Title: septin7b – Septin, Danio rerio

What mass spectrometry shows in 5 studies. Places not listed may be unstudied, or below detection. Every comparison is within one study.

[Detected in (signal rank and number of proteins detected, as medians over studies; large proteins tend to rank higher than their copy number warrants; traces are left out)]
  sperm — #180 of 4700 (1 study)
  telencephalon — #320 of 700 (1 study)
  tectum and habenula — #380 of 720 (1 study)
  PAC2 cells — #1700 of 6400 (1 study)
  testis — #740 of 1100 (1 study)
  endothelial cells — #1300 of 2000 (1 study)